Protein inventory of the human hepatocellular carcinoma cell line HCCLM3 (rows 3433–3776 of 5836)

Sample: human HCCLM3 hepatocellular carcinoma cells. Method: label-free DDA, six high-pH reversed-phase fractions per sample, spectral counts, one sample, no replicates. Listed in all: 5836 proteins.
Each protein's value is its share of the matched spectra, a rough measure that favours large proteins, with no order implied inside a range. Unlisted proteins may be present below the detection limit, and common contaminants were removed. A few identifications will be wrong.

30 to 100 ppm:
• ABRAXAS2
• ABT1
• ACOT13
• ACOX3
• ACP1
• ADISSP
• ADPRS
• AEBP2
• AGPAT5
• AHCYL2
• AMDHD2
• ANAPC2
• ANK3
• ANKZF1
• AP1S1
• AP2S1
• AP3S1
• APOBEC3B
• ARHGAP29
• ARHGEF7
• ARL6IP1
• ASH2L
• ATAD2
• ATG2A
• ATP6V1D
• ATPAF1
• AXL
• BAAT
• BABAM1
• BCAP29
• BCKDHA
• BLTP3A
• BNIP1
• BSDC1
• C1GALT1
• C8orf82
• CA2
• CALB2
• CAMK2G
• CARD19
• CARHSP1
• CARS2
• CASP2
• CDC27
• CEP250
• CEP97
• CETN2
• CHCHD4
• CNBP
• CNOT2
• CNPY3
• CNPY4
• COA3
• COA7
• COG2
• COG3
• COG4
• COL6A2
• COMMD2
• COPS7B
• COX6C
• CRLF3
• CRTC2
• CTBP1
• DAGLB
• DCAKD
• DCUN1D5
• DDX50
• DENND3
• DHRS7B
• DHX33
• DHX34
• DNAJC19
• DOCK4
• DSN1
• DTD1
• DTNA
• DTX2
• DUS2
• EHMT2
• ELMOD2
• EPN2
• FADS1
• FAM120C
• FAM20B
• FAM98B
• FANCD2
• FBLIM1
• FCGRT
• FIP1L1
• FKBP2
• FLCN
• FNBP1L
• GABPA
• GALNT4
• GAN
• GAR1
• GATB
• GCA
• GCFC2
• GGA2
• GGCX
• GLCCI1
• GLT8D1
• GPN1
• GTF2B
• GTF2H3
• HACD2
• HAUS6
• HAX1
• HEXIM1
• HIF1AN
• HINT2
• HLA-C
• HLCS
• HMGCL
• HPS3
• HS1BP3
• HSD17B2
• HSDL1
• IGF1R
• IMP3
• IMUP
• INTS9
• IP6K1
• IPO8
• IRF2BP1
• ISOC1
• ITPK1
• ITPKA
• KCMF1
• KGD4
• KIF23
• KIF2C
• KIF3A
• L1RE1
• LEMD2
• LEO1
• LLPH
• LMAN2L
• LMF2
• LRP10
• LSM12
• LSM8
• LZIC
• LZTFL1
• MAGI1
• MAP2K6
• MAP3K2
• MFF
• MGME1
• MICAL3
• MICALL1
• MIX23
• MMAB
• MORF4L2
• MPG
• MPI
• MRM3
• MRPL1
• MRPL12
• MRPL18
• MRPL21
• MRPS12
• MRPS23
• MRTFB
• MSH3
• MSRA
• MT-ATP8
• MT-ND4
• MTCH1
• MTMR6
• MTMR9
• MVD
• MYO5B
• NAGLU
• NARS2
• NBAS
• NBEAL2
• NCAPG2
• NCKAP5L
• NCS1
• NDUFA6
• NDUFB6
• NDUFS5
• NDUFS8
• NEU1
• NF2
• NFU1
• NGDN
• NHP2
• NKAP
• NOB1
• NOP53
• NPM3
• NRP1
• NSA2
• NUDT2
• NUDT4
• NUP58
• NUTF2
• OAS2
• ORC2
• OSBPL10
• OSTF1
• PAM16
• PATJ
• PCID2
• PDCD2L
• PDCD5
• PDPR
• PFDN6
• PFN2
• PHF3
• PHF5A
• PHKG2
• PIGK
• PIR
• PITHD1
• PLEKHG3
• PLEKHM1
• PLSCR1
• POLA1
• POLA2
• PPOX
• PPP1R2
• PPP1R9A
• PPP2R1B
• PPT1
• PQBP1
• PRCP
• PRKAA2
• PRKRA
• PROCR
• PRR15
• PRUNE1
• PSMF1
• PTER
• PUM2
• RAB27A
• RAB5B
• RAB8A
• RAB9A
• RAC2
• RALA
• RALGAPA2
• RANBP9
• RBM3
• RBM42
• RBMS1
• RCL1
• RFFL
• RFT1
• RIOK2
• RNF181
• ROBO1
• RPA3
• RPS21
• RPTOR
• RRAS2
• RTF2
• RTN3
• RUFY2
• RUSF1
• SCAF4
• SCRN3
• SERPINE1
• SF3B4
• SF3B5
• SF3B6
• SIRT2
• SLC16A1
• SLC30A7
• SLC33A1
• SLC35E1
• SLC38A1
• SLC7A11
• SLC9A6
• SMAD5
• SNTB1
• SPAST
• SPCS3
• SRFBP1
• SSX1
• STIM2
• STING1
• STK26
• STK3
• STX12
• STX7
• STXBP1
• SURF2
• TACC1
• TBC1D22A
• TBC1D4
• TBC1D8B
• TGS1
• THOC3
• TJAP1
• TMEM192
• TMEM201
• TMEM87B
• TNFRSF10B
• TOP3A
• TOPBP1
• TP53BP2
• TP53RK
• TPD52L1
• TPM2
• TPMT
• TPRG1L
• TRAFD1
• TRAPPC11
• TRIM24
• TRIM26
• TRPS1
• TSEN34
• TUBGCP2
• TXNDC17
• UAP1
• UBE2H
• UBFD1
• UBL7
• UCHL3
• UNG
• UPF2
• UQCRH
• USP13
• USP16
• VAMP2
• VAMP8
• VPS26C
• VPS36
• WDR26
• WIPI2
• WRAP53
• WWP2
• XPNPEP3
• ZDHHC5
• ZFAND1
• ZFP36L2
• ZGPAT
• ZWILCH
• ZYG11B